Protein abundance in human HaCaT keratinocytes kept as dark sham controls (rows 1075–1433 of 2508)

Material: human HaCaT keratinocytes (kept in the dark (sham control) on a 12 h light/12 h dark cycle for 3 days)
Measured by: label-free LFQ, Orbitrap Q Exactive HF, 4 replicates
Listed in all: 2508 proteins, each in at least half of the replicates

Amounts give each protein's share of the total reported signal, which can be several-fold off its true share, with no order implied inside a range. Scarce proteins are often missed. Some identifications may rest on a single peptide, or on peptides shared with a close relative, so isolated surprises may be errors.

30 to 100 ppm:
ABCF1 (ATP-binding cassette sub-family F member 1)
ABHD10 (Palmitoyl-protein thioesterase ABHD10, mitochondrial)
ABLIM1 (Actin-binding LIM protein 1)
ADSL (Adenylosuccinate lyase)
ADSS2 (Adenylosuccinate synthetase isozyme 2)
AK3 (GTP:AMP phosphotransferase AK3, mitochondrial)
AKR7A2 (Aflatoxin B1 aldehyde reductase member 2)
ALDH4A1 (Delta-1-pyrroline-5-carboxylate dehydrogenase, mitochondrial)
ANP32E (Acidic leucine-rich nuclear phosphoprotein 32 family member E)
AP1B1 (AP-1 complex subunit beta-1)
AP1G1 (AP-1 complex subunit gamma-1)
AP3B1 (AP-3 complex subunit beta-1)
APIP (Methylthioribulose-1-phosphate dehydratase)
APMAP (Adipocyte plasma membrane-associated protein)
ARHGAP1 (Rho GTPase-activating protein 1)
ARL3 (ADP-ribosylation factor-like protein 3)
ASNS (Asparagine synthetase [glutamine-hydrolyzing])
ATP5MG (ATP synthase F(0) complex subunit g, mitochondrial)
ATP5PF (ATP synthase peripheral stalk subunit F6, mitochondrial)
B3KS36 (Large ribosomal subunit protein uL3)
BAIAP2 (BAR/IMD domain-containing adapter protein 2)
BCAM (Basal cell adhesion molecule)
BCCIP (BRCA2 and CDKN1A-interacting protein)
BICD2 (Protein bicaudal D homolog 2)
BOP1 (Ribosome biogenesis protein BOP1)
BRIX1 (Ribosome biogenesis protein BRX1 homolog)
BROX (BRO1 domain-containing protein BROX)
BTF3L4 (Transcription factor BTF3 homolog 4)
CALB2 (Calretinin)
CALD1 (Caldesmon)
CAPZA2 (F-actin-capping protein subunit alpha-2)
CARM1 (Histone-arginine methyltransferase CARM1)
CBR3 (Carbonyl reductase [NADPH] 3)
CBX5 (Chromobox protein homolog 5)
CCDC6 (Coiled-coil domain-containing protein 6)
CCDC9B (Coiled-coil domain-containing protein 9B)
CD59 (CD59 glycoprotein)
CDA (Cytidine deaminase)
CDH1 (Cadherin-1)
CDK1 (Cyclin-dependent kinase 1)
CHCHD2/CHCHD2P9 (Coiled-coil-helix-coiled-coil-helix domain-containing protein 2)
CHMP1A (Charged multivesicular body protein 1a)
CHORDC1 (Cysteine and histidine-rich domain-containing protein 1)
CHTOP (Chromatin target of PRMT1 protein)
CKAP5 (Cytoskeleton-associated protein 5)
CLINT1 (Clathrin interactor 1)
CLTA (Clathrin light chain A)
CNN3 (Calponin-3)
CNP (2',3'-cyclic-nucleotide 3'-phosphodiesterase)
CNPY2 (Protein canopy homolog 2)
COA3 (Cytochrome c oxidase assembly factor 3 homolog, mitochondrial)
COLGALT1 (Procollagen galactosyltransferase 1)
COPS2 (COP9 signalosome complex subunit 2)
COPS4 (COP9 signalosome complex subunit 4)
COPS5 (COP9 signalosome complex subunit 5)
CSNK1A1 (Casein kinase I isoform alpha)
CSNK2A2 (Casein kinase II subunit alpha')
CSTF2 (Cleavage stimulation factor subunit 2)
CTNNB1 (Catenin beta-1)
CTSH (Pro-cathepsin H)
CUL4B (Cullin-4B)
CYB5R1 (NADH-cytochrome b5 reductase 1)
CYB5R3 (NADH-cytochrome b5 reductase 3)
CYC1 (Cytochrome c1, heme protein, mitochondrial)
CYP1B1 (Cytochrome P450 1B1)
DDOST (Dolichyl-diphosphooligosaccharide--protein glycosyltransferase 48 kDa subunit)
DDT/DDTL (D-dopachrome decarboxylase)
DDX23 (Probable ATP-dependent RNA helicase DDX23)
DDX27 (Probable ATP-dependent RNA helicase DDX27)
DERA (Deoxyribose-phosphate aldolase)
DGKA (Diacylglycerol kinase alpha)
DHCR7 (7-dehydrocholesterol reductase)
DIDO1 (Death-inducer obliterator 1)
DLG1 (Disks large homolog 1)
DNAJC7 (DnaJ homolog subfamily C member 7)
DNAJC8 (DnaJ homolog subfamily C member 8)
DNPEP (Aspartyl aminopeptidase)
DNPH1 (5-hydroxymethyl-dUMP N-hydrolase)
DPM1 (Dolichol-phosphate mannosyltransferase subunit 1)
DSC3 (Desmocollin-3)
DSG2 (Desmoglein-2)
DYNC1I2 (Cytoplasmic dynein 1 intermediate chain 2)
DYNC1LI1 (Cytoplasmic dynein 1 light intermediate chain 1)
DYNLRB1 (Dynein light chain roadblock-type 1)
EDF1 (Endothelial differentiation-related factor 1)
EEF1E1 (Eukaryotic translation elongation factor 1 epsilon-1)
EFHD2 (EF-hand domain-containing protein D2)
EIF2B1 (Translation initiation factor eIF2B subunit alpha)
EML4 (Echinoderm microtubule-associated protein-like 4)
ENSA (Alpha-endosulfine)
EPCAM (Epithelial cell adhesion molecule)
EPS8L2 (Epidermal growth factor receptor kinase substrate 8-like protein 2)
EWSR1 (RNA-binding protein EWS)
EXOSC6 (Exosome complex component MTR3)
FABP5 (Fatty acid-binding protein 5)
FAH (Fumarylacetoacetase)
FAHD1 (Oxaloacetate tautomerase FAHD1, mitochondrial)
FAM136A (Protein FAM136A)
FAM98B (Protein FAM98B)
FBLIM1 (Filamin-binding LIM protein 1)
FBP1 (Fructose-1,6-bisphosphatase 1)
FDXR (NADPH:adrenodoxin oxidoreductase, mitochondrial)
FGFBP1 (Fibroblast growth factor-binding protein 1)
FKBP15 (FK506-binding protein 15)
FOXK1 (Forkhead box protein K1)
FTSJ3 (pre-rRNA 2'-O-ribose RNA methyltransferase FTSJ3)
GALE (UDP-glucose 4-epimerase)
GAPVD1 (GTPase-activating protein and VPS9 domain-containing protein 1)
GAR1 (H/ACA ribonucleoprotein complex subunit 1)
GATAD2B (Transcriptional repressor p66-beta)
GDI1 (Rab GDP dissociation inhibitor alpha)
GET3 (ATPase GET3)
GIPC1 (PDZ domain-containing protein GIPC1)
GLS (Glutaminase kidney isoform, mitochondrial)
GNAS (Guanine nucleotide-binding protein G(s) subunit alpha isoforms short)
GNG12 (Guanine nucleotide-binding protein G(I)/G(S)/G(O) subunit gamma-12)
GNG5 (Guanine nucleotide-binding protein G(I)/G(S)/G(O) subunit gamma-5)
GNL3 (Guanine nucleotide-binding protein-like 3)
GNPDA1 (Glucosamine-6-phosphate deaminase 1)
GORASP2 (Golgi reassembly-stacking protein 2)
GRHPR (Glyoxylate reductase/hydroxypyruvate reductase)
GRPEL1 (GrpE protein homolog 1, mitochondrial)
GTPBP4 (GTP-binding protein 4)
HDHD5 (Haloacid dehalogenase-like hydrolase domain-containing 5)
HEBP2 (Heme-binding protein 2)
HGS (Hepatocyte growth factor-regulated tyrosine kinase substrate)
HMGB3 (High mobility group protein B3)
HMGCL (Hydroxymethylglutaryl-CoA lyase, mitochondrial)
HNRNPLL (Heterogeneous nuclear ribonucleoprotein L-like)
HNRPA3 (Heterogeneous nuclear ribonucleoprotein A3)
HTATSF1 (17S U2 SnRNP complex component HTATSF1)
IDE (Insulin-degrading enzyme)
IDI1 (Isopentenyl-diphosphate Delta-isomerase 1)
IPO4 (Importin-4)
IPO9 (Importin-9)
ISG15 (Ubiquitin-like protein ISG15)
IST1 (IST1 homolog)
ITGA3 (Integrin alpha-3)
IVD (Isovaleryl-CoA dehydrogenase, mitochondrial)
JPT1 (Jupiter microtubule associated homolog 1)
KCTD12 (BTB/POZ domain-containing protein KCTD12)
KYAT3 (Kynurenine--oxoglutarate transaminase 3)
LACTB2 (Endoribonuclease LACTB2)
LEO1 (RNA polymerase-associated protein LEO1)
LMAN1 (Protein ERGIC-53)
LONP1 (Lon protease homolog, mitochondrial)
LPP (Lipoma-preferred partner)
LSM12 (Protein LSM12)
LSM6 (U6 snRNA-associated Sm-like protein LSm6)
LYPLA2 (Acyl-protein thioesterase 2)
MAP2K2 (Dual specificity mitogen-activated protein kinase kinase 2)
MAP2K3 (Dual specificity mitogen-activated protein kinase kinase 3)
MAVS (Mitochondrial antiviral-signaling protein)
ME1 (NADP-dependent malic enzyme)
ME2 (NAD-dependent malic enzyme, mitochondrial)
MESD (LRP chaperone MESD)
METAP1 (Methionine aminopeptidase 1)
MICALL1 (MICAL-like protein 1)
MISP (Mitotic interactor and substrate of PLK1)
MRE11 (Double-strand break repair protein MRE11)
MRI1 (Methylthioribose-1-phosphate isomerase)
MRPL15 (Large ribosomal subunit protein uL15m)
MRPL46 (Large ribosomal subunit protein mL46)
MRPS22 (Small ribosomal subunit protein mS22)
MRPS25 (Small ribosomal subunit protein mS25)
MSH2 (DNA mismatch repair protein Msh2)
MTA2 (Metastasis-associated protein MTA2)
MTCH1 (Mitochondrial carrier homolog 1)
MTCH2 (Mitochondrial carrier homolog 2)
MTHFD1L (Monofunctional C1-tetrahydrofolate synthase, mitochondrial)
MTHFS (5-formyltetrahydrofolate cyclo-ligase)
MTPN (Myotrophin)
MYDGF (Myeloid-derived growth factor)
MYG1 (MYG1 exonuclease)
MYO18A (Unconventional myosin-XVIIIa)
MYO6 (Unconventional myosin-VI)
NAA50 (N-alpha-acetyltransferase 50)
NAGK (N-acetyl-D-glucosamine kinase)
NCKAP1 (Nck-associated protein 1)
NCOA5 (Nuclear receptor coactivator 5)
NDUFS2 (NADH dehydrogenase [ubiquinone] iron-sulfur protein 2, mitochondrial)
NDUFS3 (NADH dehydrogenase [ubiquinone] iron-sulfur protein 3, mitochondrial)
NDUFS5 (NADH dehydrogenase [ubiquinone] iron-sulfur protein 5)
NDUFS6 (NADH dehydrogenase [ubiquinone] iron-sulfur protein 6, mitochondrial)
NDUFV1 (NADH dehydrogenase [ubiquinone] flavoprotein 1, mitochondrial)
NEDD4 (E3 ubiquitin-protein ligase NEDD4)
NEK9 (Serine/threonine-protein kinase Nek9)
NIF3L1 (NIF3-like protein 1)
NIPSNAP2 (Protein NipSnap homolog 2)
NNT (NAD(P) transhydrogenase, mitochondrial)
NPLOC4 (Nuclear protein localization protein 4 homolog)
NUMB (Protein numb homolog)
NUP133 (Nuclear pore complex protein Nup133)
NXN (Nucleoredoxin)
OGA (Protein O-GlcNAcase)
OPA1 (Dynamin-like GTPase OPA1, mitochondrial)
OSBP (Oxysterol-binding protein 1)
OXCT1 (Succinyl-CoA:3-ketoacid coenzyme A transferase 1, mitochondrial)
PACSIN3 (Protein kinase C and casein kinase substrate in neurons protein 3)
PCNP (PEST proteolytic signal-containing nuclear protein)
PCYOX1 (Prenylcysteine oxidase 1)
PCYT1A (Choline-phosphate cytidylyltransferase A)
PDCD10 (Programmed cell death protein 10)
PDCD6 (Programmed cell death protein 6)
PDHB (Pyruvate dehydrogenase E1 component subunit beta, mitochondrial)
PDLIM4 (PDZ and LIM domain protein 4)
PDLIM7 (PDZ and LIM domain protein 7)
PELP1 (Proline-, glutamic acid- and leucine-rich protein 1)
PES1 (Pescadillo homolog)
PFDN1 (Prefoldin subunit 1)
PGM1 (Phosphoglucomutase-1)
PGM3 (Phosphoacetylglucosamine mutase)
PGRMC1 (Membrane-associated progesterone receptor component 1)
PGRMC2 (Membrane-associated progesterone receptor component 2)
PICALM (Phosphatidylinositol-binding clathrin assembly protein)
PIN1 (Peptidyl-prolyl cis-trans isomerase NIMA-interacting 1)
PITPNA (Phosphatidylinositol transfer protein alpha isoform)
PLCB3 (1-phosphatidylinositol 4,5-bisphosphate phosphodiesterase beta-3)
PLPBP (Pyridoxal phosphate homeostasis protein)
PMM2 (Phosphomannomutase 2)
PMPCA (Mitochondrial-processing peptidase subunit alpha)
PNPT1 (Polyribonucleotide nucleotidyltransferase 1, mitochondrial)
POLR2A (DNA-directed RNA polymerase II subunit RPB1)
PPA2 (Inorganic pyrophosphatase 2, mitochondrial)
PPM1G (Protein phosphatase 1G)
PPME1 (Protein phosphatase methylesterase 1)
PPP1R7 (Protein phosphatase 1 regulatory subunit 7)
PPP2R2A (Serine/threonine-protein phosphatase 2A 55 kDa regulatory subunit B alpha isoform)
PPP6C (Serine/threonine-protein phosphatase 6 catalytic subunit)
PPT1 (Palmitoyl-protein thioesterase 1)
PRPF4 (U4/U6 small nuclear ribonucleoprotein Prp4)
PRPF40A (Pre-mRNA-processing factor 40 homolog A)
PRPF6 (Pre-mRNA-processing factor 6)
PSMB8 (Proteasome subunit beta type-8)
PSMD8 (26S proteasome non-ATPase regulatory subunit 8)
PSMD9 (26S proteasome non-ATPase regulatory subunit 9)
PSME3 (Proteasome activator complex subunit 3)
PSPH (Phosphoserine phosphatase)
PTGES2 (Prostaglandin E synthase 2)
PTGR1 (Prostaglandin reductase 1)
PTMA (Prothymosin alpha)
PTPA (Serine/threonine-protein phosphatase 2A activator)
PYM1 (Partner of Y14 and mago)
QDPR (Dihydropteridine reductase)
RAB13 (Ras-related protein Rab-13)
RAB2A (Ras-related protein Rab-2A)
RAE1 (mRNA export factor RAE1)
RBBP4 (Histone-binding protein RBBP4)
RBM10 (RNA-binding protein 10)
RBM12B (RNA-binding protein 12B)
RBM17 (Splicing factor 45)
RBM4/RBM4B (RNA-binding protein 4)
RBM8A (RNA-binding protein 8A)
RHOA (Transforming protein RhoA)
RPA2 (Replication protein A 32 kDa subunit)
RPF2 (Ribosome production factor 2 homolog)
RPL39P5/RPL39/RPL39L (Putative ribosomal protein eL39-like 5)
RPRD1B (Regulation of nuclear pre-mRNA domain-containing protein 1B)
RSU1 (Ras suppressor protein 1)
RTF1 (RNA polymerase-associated protein RTF1 homolog)
SAE1 (SUMO-activating enzyme subunit 1)
SCRN1 (Secernin-1)
SDHB (Succinate dehydrogenase [ubiquinone] iron-sulfur subunit, mitochondrial)
SEC23B (Protein transport protein Sec23B)
SEC31A (Protein transport protein Sec31A)
SEC61A1 (Protein transport protein Sec61 subunit alpha isoform 1)
SEC61B (Protein transport protein Sec61 subunit beta)
SEPHS1 (Selenide, water dikinase 1)
SEPTIN10 (Septin-10)
SEPTIN8 (Septin-8)
SERF2 (Small EDRK-rich factor 2)
SF3A2 (Splicing factor 3A subunit 2)
SF3B4 (Splicing factor 3B subunit 4)
SF3B5 (Splicing factor 3B subunit 5)
SF3B6 (Splicing factor 3B subunit 6)
SH3BP1/BARGIN (SH3 domain-binding protein 1)
SHTN1 (Shootin-1)
SKIC8 (Superkiller complex protein 8)
SKP1 (S-phase kinase-associated protein 1)
SLC25A13 (Electrogenic aspartate/glutamate antiporter SLC25A13, mitochondrial)
SLC7A5 (Large neutral amino acids transporter small subunit 1)
SMAP (Small acidic protein)
SMARCA5 (SWI/SNF-related matrix-associated actin-dependent regulator of chromatin subfamily A member 5)
SNCG (Gamma-synuclein)
SNRPB2 (U2 small nuclear ribonucleoprotein B'')
SNRPD1 (Small nuclear ribonucleoprotein Sm D1)
SNX6 (Sorting nexin-6)
SOX15 (Transcription factor SOX-15)
SPRR1B/SPRR1A (Cornifin-B)
SQSTM1 (Sequestosome-1)
SRM (Spermidine synthase)
SRP54 (Signal recognition particle subunit SRP54)
SRP68 (Signal recognition particle subunit SRP68)
SRRM1 (Serine/arginine repetitive matrix protein 1)
SRSF4 (Serine/arginine-rich splicing factor 4)
SRSF9 (Serine/arginine-rich splicing factor 9)
STAT3 (Signal transducer and activator of transcription 3)
STAU1 (Double-stranded RNA-binding protein Staufen homolog 1)
STT3A (Dolichyl-diphosphooligosaccharide--protein glycosyltransferase subunit STT3A)
SUCLG2 (Succinate--CoA ligase [GDP-forming] subunit beta, mitochondrial)
SUPT5H (Transcription elongation factor SPT5)
SURF4 (Surfeit locus protein 4)
TATDN1 (Deoxyribonuclease TATDN1)
TAX1BP3 (Tax1-binding protein 3)
TBC1D2 (TBC1 domain family member 2A)
TBCB (Tubulin-folding cofactor B)
TCEAL3/TCEAL5/TCEAL6 (Transcription elongation factor A protein-like 3)
TFG (Protein TFG)
TFRC (Transferrin receptor protein 1)
THOP1 (Thimet oligopeptidase)
TIMM13 (Mitochondrial import inner membrane translocase subunit Tim13)
TIMM44 (Mitochondrial import inner membrane translocase subunit TIM44)
TIMM9 (Mitochondrial import inner membrane translocase subunit Tim9)
TIPRL (TIP41-like protein)
TNC (Tenascin)
TNS3 (Tensin-3)
TOMM22 (Mitochondrial import receptor subunit TOM22 homolog)
TOR1AIP1 (Torsin-1A-interacting protein 1)
TP53BP1 (TP53-binding protein 1)
TP63 (Tumor protein 63)
TPD52L1 (Tumor protein D53)
TRMT10C (tRNA methyltransferase 10 homolog C)
TSNAX (Translin-associated protein X)
TSTD1 (Thiosulfate:glutathione sulfurtransferase)
TXNDC12 (Thioredoxin domain-containing protein 12)
UACA (Uveal autoantigen with coiled-coil domains and ankyrin repeats)
UBA2 (SUMO-activating enzyme subunit 2)
UBA5 (Ubiquitin-like modifier-activating enzyme 5)
UBA6 (Ubiquitin-like modifier-activating enzyme 6)
UBE2L3/UBE2L5 (Ubiquitin-conjugating enzyme E2 L3)
UBE2M (NEDD8-conjugating enzyme Ubc12)
UBE2Z (Ubiquitin-conjugating enzyme E2 Z)
UBR4 (E3 ubiquitin-protein ligase UBR4)
UBTF (Nucleolar transcription factor 1)
UBXN1 (UBX domain-containing protein 1)
UBXN7 (UBX domain-containing protein 7)
UCHL5 (Ubiquitin carboxyl-terminal hydrolase isozyme L5)
UFD1 (Ubiquitin recognition factor in ER-associated degradation protein 1)
UFL1 (E3 UFM1-protein ligase 1)
UFM1 (Ubiquitin-fold modifier 1)
UGGT1 (UDP-glucose:glycoprotein glucosyltransferase 1)
UPP1 (Uridine phosphorylase 1)
UQCRFS1/UQCRFS1P1 (Cytochrome b-c1 complex subunit Rieske, mitochondrial)
USO1 (General vesicular transport factor p115)
VARS1 (Valine--tRNA ligase)
VBP1 (Prefoldin subunit 3)
VDAC3 (Non-selective voltage-gated ion channel VDAC3)
VIM (Vimentin)
VTA1 (Vacuolar protein sorting-associated protein VTA1 homolog)
WDR12 (Ribosome biogenesis protein WDR12)
WDR5 (WD repeat-containing protein 5)
WDR74 (WD repeat-containing protein 74)
WDR77 (Methylosome protein WDR77)
WDR82 (WD repeat-containing protein 82)
XPNPEP1 (Xaa-Pro aminopeptidase 1)
YTHDC1 (YTH domain-containing protein 1)
ZC3H14 (Zinc finger CCCH domain-containing protein 14)
ZC3HAV1 (Zinc finger CCCH-type antiviral protein 1)
ZFR (Zinc finger RNA-binding protein)